# CS, Citrate synthase in Ovis aries

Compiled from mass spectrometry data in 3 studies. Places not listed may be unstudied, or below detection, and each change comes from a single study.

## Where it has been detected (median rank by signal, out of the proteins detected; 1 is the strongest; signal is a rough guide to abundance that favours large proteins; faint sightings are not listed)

- sperm; no. 120 of 580 (1 study)
- lymphatic muscle cells; no. 200 of 770 (1 study)
- liver; no. 710 of 3400 (1 study)